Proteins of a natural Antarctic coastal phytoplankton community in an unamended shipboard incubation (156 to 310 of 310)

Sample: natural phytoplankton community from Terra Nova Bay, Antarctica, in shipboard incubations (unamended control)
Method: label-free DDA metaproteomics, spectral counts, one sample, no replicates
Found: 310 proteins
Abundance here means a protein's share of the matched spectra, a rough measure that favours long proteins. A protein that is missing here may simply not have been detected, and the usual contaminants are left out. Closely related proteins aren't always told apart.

156. PANT1444_LOCUS15742, 40S ribosomal protein S4 [A0A7S0F2Y9] from Phaeocystis antarctica | 0.15%
157. psbC, Photosystem II CP43 reaction center protein [G9FIC1] from Phaeocystis antarctica | 0.15%
158. CCMP2556_LOCUS45911, Tr-type G domain-containing protein [A0ABP0R9X7] from Durusdinium trenchii | 0.15%
159. PANT1444_LOCUS13481, ATP-dependent Clp protease proteolytic subunit [A0A7S0EWF6] from Phaeocystis antarctica | 0.15%
160. PANT1444_LOCUS13721, Large ribosomal subunit protein eL20 domain-containing protein [A0A7S0HMV8] from Phaeocystis antarctica | 0.15%
161. PANT1444_LOCUS18605, Actin [A0A6T7U5C1] from Phaeocystis antarctica | 0.15%
162. QTG54_008231, Elongation factor G, mitochondrial [A0AAD8Y755] from Skeletonema marinoi | 0.15%
163. groEL, Chaperonin GroEL [G9FI54] from Phaeocystis antarctica | 0.15%
164. PANT1444_LOCUS20510, Ribosomal protein L3 [A0A7S0NGC1] from Phaeocystis antarctica | 0.15%
165. psbV, Photosystem II cytochrome c550 [G9FI61] from Phaeocystis antarctica | 0.13%
166. SCF082_LOCUS26108, Endoplasmin homolog (Glucose-regulated protein 94 homolog) (GRP-94 homolog) (Heat shock protein 90-7) (AtHSP90.7) (AtHsp90-7) (Protein SHEPHERD) [A0ABP0M4F1] from Durusdinium trenchii | 0.13%
167. PANT1444_LOCUS19039, RNA helicase [A0A7S0NDV5] from Phaeocystis antarctica | 0.13%
168. WJX84_008883, 5-methyltetrahydropteroyltriglutamate--homocysteine S-methyltransferase [A0AAW1SK35] from Apatococcus fuscideae | 0.13%
169. PANT1444_LOCUS19853, ACT domain-containing protein [A0A7S0I2V6] from Phaeocystis antarctica | 0.13%
170. HTR4, Histone H3.3 [P59169] from Arabidopsis thaliana | 0.13%
171. QTG54_000483, 60S ribosomal protein L4-1 [A0AAD9DJL3] from Skeletonema marinoi | 0.13%
172. PANT1444_LOCUS14174, Glycerol-3-phosphate dehydrogenase [A0A7S0EYM2] from Phaeocystis antarctica | 0.13%
173. PANT1444_LOCUS15376, VCBS repeat-containing protein [A0A7S0EZN5] from Phaeocystis antarctica | 0.13%
174. SCF082_LOCUS50368, Mitochondrial (ATP synthase F1 subunit beta) [A0ABP0S7D9] from Durusdinium trenchii | 0.13%
175. rps11, Small ribosomal subunit protein uS11c [G9FI80] from Phaeocystis antarctica | 0.13%
176. QTG54_006589, Heat shock protein 90 family protein [A0AAD9DD67] from Skeletonema marinoi | 0.13%
177. HSP70-4, Heat shock 70 kDa protein 4 [Q9LHA8] from Arabidopsis thaliana | 0.13%
178. PANT1444_LOCUS8544, Heat shock protein 70 [A0A7S0EID2] from Phaeocystis antarctica | 0.13%
179. QTG54_009556, Adenosylhomocysteinase [A0AAD9DA58] from Skeletonema marinoi | 0.13%
180. SCF082_LOCUS48024, Histone H2B [A0ABP0RTI3] from Durusdinium trenchii | 0.13%
181. QTG54_010569, 40S ribosomal protein S15a [A0AAD9DA54] from Skeletonema marinoi | 0.13%
182. psbA, Photosystem II protein D1 [G9FI60] from Phaeocystis antarctica | 0.13%
183. QTG54_010814, 40S ribosomal protein S5 [A0AAD8XTR9] from Skeletonema marinoi | 0.13%
184. PANT1444_LOCUS11666, Uncharacterized protein [A0A7S0HRC1] from Phaeocystis antarctica | 0.13%
185. H3a, Histone H3.3 type a [O15819] from Dictyostelium discoideum | 0.13%
186. QTG54_011279, Serine hydroxymethyltransferase [A0A7S2PF49] from Skeletonema marinoi | 0.13%
187. psbC, Photosystem II CP43 reaction center protein [A0A8K1H0P1] from Skeletonema marinoi | 0.13%
188. RpS14a, Small ribosomal subunit protein uS11A [C0HKA0] from Drosophila melanogaster | 0.13%
189. CCMP2556_LOCUS38103, Tubulin alpha chain [A0ABP0IQ38] from Durusdinium trenchii | 0.13%
190. RPS14, Small ribosomal subunit protein uS11 [P46295] from Chlamydomonas reinhardtii | 0.13%
191. SCF082_LOCUS24334, GTP-binding nuclear protein Ran (GTPase Ran) (Ras-like protein TC4) [A0ABP0LSP0] from Durusdinium trenchii | 0.13%
192. CCMP2556_LOCUS20072, 40S ribosomal protein S16 [A0ABP0L9S8] from Durusdinium trenchii | 0.13%
193. RPS8A, Small ribosomal subunit protein eS8z [Q93VG5] from Arabidopsis thaliana | 0.13%
194. CCMP2556_LOCUS10440, EF-hand domain-containing protein [A0ABP0JB29] from Durusdinium trenchii | 0.13%
195. PANT1444_LOCUS13713, Ribosomal protein L19 [A0A7S0HT99] from Phaeocystis antarctica | 0.13%
196. SCF082_LOCUS20188, 40S ribosomal protein S13 [A0ABP0L2W2] from Durusdinium trenchii | 0.13%
197. PANT1444_LOCUS3469, Phosphagen kinase C-terminal domain-containing protein [A0A6T7PQ97] from Phaeocystis antarctica | 0.13%
198. PANT1444_LOCUS7628, Phosphoglycerate kinase [A0A7S0HER1] from Phaeocystis antarctica | 0.13%
199. PANT1444_LOCUS19897, PseI/NeuA/B-like domain-containing protein [A0A7S0I2W6] from Phaeocystis antarctica | 0.13%
200. ahcY, Adenosylhomocysteinase [A0A2R3QLM1] from Ectopseudomonas mendocina | 0.13%
201. PANT1444_LOCUS3130, Apple domain-containing protein [A0A7S0E404] from Phaeocystis antarctica | 0.13%
202. psbD, Photosystem II D2 protein [G9FIC0] from Phaeocystis antarctica | 0.13%
203. SCF082_LOCUS13166, Mitochondrial (HSP60-2) [A0ABP0JPV1] from Durusdinium trenchii | 0.1%
204. QTG54_003153, Phospho-2-dehydro-3-deoxyheptonate aldolase [A0AAD9DG74] from Skeletonema marinoi | 0.1%
205. RABB1B, Ras-related protein RABB1b [Q38922] from Arabidopsis thaliana | 0.1%
206. PANT1444_LOCUS13719, T-complex protein 1 subunit alpha [A0A7S0EXG9] from Phaeocystis antarctica | 0.1%
207. CCMP2556_LOCUS35969, Elongation factor G, mitochondrial [A0ABP0PAN7] from Durusdinium trenchii | 0.1%
208. rpl22, Large ribosomal subunit protein uL22c [G9FI68] from Phaeocystis antarctica | 0.1%
209. RPL10e, Large subunit ribosomal protein L10e, cytoplasmic [L1JQW6] from Guillardia theta | 0.1%
210. tuf, Elongation factor Tu [A0ABZ2RI83] from Ectopseudomonas mendocina | 0.1%
211. PANT1444_LOCUS1413, T-complex protein 1 subunit zeta [A0A7S0DY82] from Phaeocystis antarctica | 0.1%
212. PANT1444_LOCUS8027, Calmodulin [A0A7S0HL05] from Phaeocystis antarctica | 0.1%
213. PANT1444_LOCUS21811, Peptidyl-prolyl cis-trans isomerase [A0A7S0I674] from Phaeocystis antarctica | 0.1%
214. SCF082_LOCUS16564, Actin-22 [A0ABP0KBW9] from Durusdinium trenchii | 0.1%
215. QTG54_008768, Small ribosomal subunit protein uS2 [A0AAD8Y7N1] from Skeletonema marinoi | 0.1%
216. PANT1444_LOCUS19704, Chlorophyll a-b binding protein, chloroplastic [A0A7S0I2C9] from Phaeocystis antarctica | 0.1%
217. PANT1444_LOCUS14298, Nucleolar protein 56 [A0A7S0EYM4] from Phaeocystis antarctica | 0.1%
218. PANT1444_LOCUS456, Tr-type G domain-containing protein [A0A7S0DXF3] from Phaeocystis antarctica | 0.1%
219. CHLRE_13g570000v5, Histone H4 [A8HSB0] from Chlamydomonas reinhardtii | 0.1%
220. QTG54_000957, 40S ribosomal protein S23 [A0A7S2PVS6] from Skeletonema marinoi | 0.1%
221. QTG54_001961, chorismate synthase [A0A6U3Z7P9] from Skeletonema marinoi | 0.1%
222. PANT1444_LOCUS14173, Glycerol-3-phosphate dehydrogenase [A0A7S0EXZ6] from Phaeocystis antarctica | 0.1%
223. PANT1444_LOCUS19068, Plasma membrane ATPase [A0A7S0I0Q1] from Phaeocystis antarctica | 0.1%
224. WJX84_002353, 60S ribosomal protein L6 [A0AAW1SXN4] from Apatococcus fuscideae | 0.1%
225. QTG54_000631, GDP-mannose 4,6-dehydratase [A0AAD9DIP7] from Skeletonema marinoi | 0.1%
226. QTG54_000164, Triosephosphate isomerase/glyceraldehyde-3-phosphate dehydrogenase [A0AAD8YMU7] from Skeletonema marinoi | 0.1%
227. rps2, Small ribosomal subunit protein uS2c [G9FIC8] from Phaeocystis antarctica | 0.1%
228. PANT1444_LOCUS1262, Isocitrate dehydrogenase (NADP(+)) [A0A7S0H6H7] from Phaeocystis antarctica | 0.1%
229. PANT1444_LOCUS3461, Ras-related protein Rab-11A [A0A7S0HF93] from Phaeocystis antarctica | 0.1%
230. clpC, Clp protease ATP binding subunit [A0A0H4T2S3] from Teleaulax amphioxeia | 0.1%
231. PANT1444_LOCUS7572, VWFA domain-containing protein [A0A7S0HHJ9] from Phaeocystis antarctica | 0.1%
232. blw, ATP synthase subunit alpha, mitochondrial [P35381] from Drosophila melanogaster | 0.1%
233. ftsH, ATP-dependent zinc metalloprotease FtsH [A0A7S2PXB7] from Skeletonema marinoi | 0.1%
234. PANT1444_LOCUS7623, Histidine kinase/HSP90-like ATPase domain-containing protein [A0A7S0EG96] from Phaeocystis antarctica | 0.1%
235. RPS14e, Small subunit ribosomal protein S14e, cytoplasmic [L1K004] from Guillardia theta | 0.1%
236. SMAR0320_LOCUS20387, pyridoxal 5'-phosphate synthase (glutamine hydrolyzing) [A0A7S2M7D2] from Skeletonema marinoi | 0.1%
237. PANT1444_LOCUS11597, Sulphate adenylyltransferase catalytic domain-containing protein [A0A7S0EPR6] from Phaeocystis antarctica | 0.1%
238. PANT1444_LOCUS14217, Acetyl-CoA carboxylase [A0A7S0EX54] from Phaeocystis antarctica | 0.1%
239. PANT1444_LOCUS11995, 4-hydroxy-4-methyl-2-oxoglutarate aldolase [A0A7S0EUQ9] from Phaeocystis antarctica | 0.1%
240. QTG54_007401, Ketol-acid reductoisomerase, chloroplastic [A0AAD8Y9R8] from Skeletonema marinoi | 0.076%
241. eef-2, Elongation factor 2 [P29691] from Caenorhabditis elegans | 0.076%
242. GUITHDRAFT_86064, phosphopyruvate hydratase [L1JIB0] from Guillardia theta | 0.076%
243. QTG54_006450, 6-phosphogluconate dehydrogenase, decarboxylating [A0AAD8YAX4] from Skeletonema marinoi | 0.076%
244. rpoB, DNA-directed RNA polymerase subunit beta [A0ABZ2RK60] from Ectopseudomonas mendocina | 0.076%
245. QTG54_000837, ATP synthase gamma chain, chloroplastic [A0AAD8YM36] from Skeletonema marinoi | 0.076%
246. QTG54_000751, 50S ribosomal protein L5, chloroplastic [A0AAD9DIT6] from Skeletonema marinoi | 0.076%
247. CCMP2556_LOCUS53522, Serine/threonine-protein phosphatase [A0ABP0SUG5] from Durusdinium trenchii | 0.076%
248. cbbX, Rubisco expression protein [A0A8K1GZL8] from Skeletonema marinoi | 0.076%
249. A0A173DWL3, Heat shock protein 90 from Skeletonema marinoi | 0.076%
250. GUITHDRAFT_162722, NAC-A/B domain-containing protein [L1JFY7] from Guillardia theta | 0.076%
251. SMAR0320_LOCUS17197, Small COPII coat GTPase SAR1 [A0A6V0Z5G2] from Skeletonema marinoi | 0.076%
252. GUITHDRAFT_93413, Nucleoside diphosphate kinase [L1JM45] from Guillardia theta | 0.076%
253. QTG54_011900, 14-3-3 protein [A0AAD8Y1S3] from Skeletonema marinoi | 0.076%
254. PANT1444_LOCUS6376, Peptidylprolyl isomerase [A0A7S0EC58] from Phaeocystis antarctica | 0.076%
255. ATPsynbeta, ATP synthase subunit beta, mitochondrial [Q05825] from Drosophila melanogaster | 0.076%
256. RPL9B, Large ribosomal subunit protein uL6z/uL6y [P49209] from Arabidopsis thaliana | 0.076%
257. atp-1, ATP synthase subunit alpha, mitochondrial [Q9XXK1] from Caenorhabditis elegans | 0.076%
258. rplA, Large ribosomal subunit protein uL1 [A0A2R3QQ52] from Ectopseudomonas mendocina | 0.076%
259. CCMP2556_LOCUS35281, Poly [ADP-ribose] polymerase [A0ABP0P9Q9] from Durusdinium trenchii | 0.076%
260. METM, S-adenosylmethionine synthase [A8HYU5] from Chlamydomonas reinhardtii | 0.076%
261. PANT1444_LOCUS8040, Pyruvate kinase [A0A7S0EFE3] from Phaeocystis antarctica | 0.076%
262. SMAR0320_LOCUS1248, Chlorophyll a-b binding protein, chloroplastic [A0A7S2KD75] from Skeletonema marinoi | 0.076%
263. SMAR0320_LOCUS5209, rRNA 2'-O-methyltransferase fibrillarin [A0A7S2KUE1] from Skeletonema marinoi | 0.076%
264. SCF082_LOCUS28497, Small ribosomal subunit protein eS1 [A0ABP0MKM8] from Durusdinium trenchii | 0.076%
265. PANT1444_LOCUS21797, Homoserine dehydrogenase [A0A7S0I664] from Phaeocystis antarctica | 0.076%
266. rps19, Small ribosomal subunit protein uS19c [G9FI67] from Phaeocystis antarctica | 0.076%
267. cdc-48.2, Transitional endoplasmic reticulum ATPase homolog 2 [P54812] from Caenorhabditis elegans | 0.076%
268. rps-3, Small ribosomal subunit protein uS3 [P48152] from Caenorhabditis elegans | 0.076%
269. SCF082_LOCUS9560, Cell division cycle protein 48 homolog (Valosin-containing protein homolog) (VCP) [A0ABP0J077] from Durusdinium trenchii | 0.076%
270. dnaK, Chaperone protein DnaK [A0AAD9D3T1] from Skeletonema marinoi | 0.076%
271. rps3, Small ribosomal subunit protein uS3c [A0A0H4T384] from Teleaulax amphioxeia | 0.076%
272. RPS3e, 40S ribosomal protein S3 [L1JIC8] from Guillardia theta | 0.076%
273. SMAR0320_LOCUS22238, 60S ribosomal protein L6 [A0A7S2Q0R6] from Skeletonema marinoi | 0.076%
274. PANT1444_LOCUS6999, K Homology domain-containing protein [A0A7S0EE98] from Phaeocystis antarctica | 0.076%
275. GUITHDRAFT_153138, Uncharacterized protein [L1J7E9] from Guillardia theta | 0.076%
276. PANT1444_LOCUS1430, Large ribosomal subunit protein eL22 [A0A7S0E0Z6] from Phaeocystis antarctica | 0.076%
277. PANT1444_LOCUS4976, Large ribosomal subunit protein uL23 N-terminal domain-containing protein [A0A7S0E9A1] from Phaeocystis antarctica | 0.076%
278. atpF, ATP synthase CF0 B subunit [G9FIC4] from Phaeocystis antarctica | 0.076%
279. HSP70er, Heat shock protein 70, ER luminal [L1J321] from Guillardia theta | 0.076%
280. PANT1444_LOCUS4347, Proteasome subunit beta [A0A7S0E685] from Phaeocystis antarctica | 0.076%
281. PANT1444_LOCUS10476, eRF1/Pelota-like N-terminal domain-containing protein [A0A7S0HLA8] from Phaeocystis antarctica | 0.076%
282. PANT1444_LOCUS1931, Serine/threonine-protein phosphatase [A0A7S0DZG5] from Phaeocystis antarctica | 0.076%
283. PANT1444_LOCUS14758, 40S ribosomal protein S25 [A0A7S0HUB8] from Phaeocystis antarctica | 0.076%
284. GUITHDRAFT_160160, Histidine kinase/HSP90-like ATPase domain-containing protein [L1IJY6] from Guillardia theta | 0.076%
285. PANT1444_LOCUS2138, CSD domain-containing protein [A0A7S0E1C4] from Phaeocystis antarctica | 0.076%
286. PANT1444_LOCUS3472, Uncharacterized protein [A0A7S0E3T2] from Phaeocystis antarctica | 0.076%
287. PANT1444_LOCUS10603, fructose-bisphosphate aldolase [A0A7S0EM56] from Phaeocystis antarctica | 0.076%
288. PANT1444_LOCUS1676, 40S ribosomal protein S26 [A0A7S0HCR9] from Phaeocystis antarctica | 0.076%
289. rps901, Small ribosomal subunit protein uS4A [Q09757] from Schizosaccharomyces pombe | 0.076%
290. SMAR0320_LOCUS21758, ABC transporter domain-containing protein [A0A7S2MAU5] from Skeletonema marinoi | 0.076%
291. PANT1444_LOCUS16418, Uncharacterized protein [A0A7S0F565] from Phaeocystis antarctica | 0.076%
292. QTG54_001905, CDC48 family AAA ATPase [A0AAD9DI01] from Skeletonema marinoi | 0.076%
293. CCMP2556_LOCUS21374, Calreticulin [A0ABP0LJF5] from Durusdinium trenchii | 0.076%
294. QTG54_004249, Ribosomal protein L15 [A0A6U3YQH2] from Skeletonema marinoi | 0.076%
295. SCF082_LOCUS26357, T-complex protein 1 subunit gamma [A0ABP0M612] from Durusdinium trenchii | 0.076%
296. SMAR0320_LOCUS17222, 40S ribosomal protein S12 [A0A7S2LXQ0] from Skeletonema marinoi | 0.076%
297. PANT1444_LOCUS10809, Arp2/3 complex 41 kDa subunit [A0A7S0EMR3] from Phaeocystis antarctica | 0.076%
298. GUITHDRAFT_153742, Trichocyst-like protein 2 [L1J0Y5] from Guillardia theta | 0.076%
299. QTG54_014514, 60S ribosomal protein L27a [A0A6V0Y4I6] from Skeletonema marinoi | 0.076%
300. PANT1444_LOCUS1034, tRNA-binding domain-containing protein [A0A7S0HC01] from Phaeocystis antarctica | 0.076%
301. PANT1444_LOCUS4137, Translocon Sec61/SecY plug domain-containing protein [A0A7S0E7Q3] from Phaeocystis antarctica | 0.076%
302. SCF082_LOCUS33117, T-complex protein 1 subunit delta [A0ABP0NKF0] from Durusdinium trenchii | 0.076%
303. PANT1444_LOCUS3199, Proteasome subunit alpha type [A0A7S0E4D6] from Phaeocystis antarctica | 0.076%
304. rps13, Ribosomal protein S13 [G9FI79] from Phaeocystis antarctica | 0.076%
305. SCF082_LOCUS41076, Mitochondrial (ATP synthase F1 subunit alpha) [A0ABP0QGT0] from Durusdinium trenchii | 0.076%
306. QTG54_014001, 26S proteasome AAA-ATPase subunit RPT1 [A0AAD9D690] from Skeletonema marinoi | 0.076%
307. rps18, Ribosomal protein S18 [G9FI51] from Phaeocystis antarctica | 0.076%
308. CHLRE_10g442700v5, RuvB-like helicase [A8II71] from Chlamydomonas reinhardtii | 0.076%
309. PANT1444_LOCUS14943, Large ribosomal subunit protein eL24-related N-terminal domain-containing protein [A0A7S0EZX2] from Phaeocystis antarctica | 0.076%
310. QTG54_001914, Fucoxanthin-chlorophyll a-c binding protein [A0AAD8YJW4] from Skeletonema marinoi | 0.076%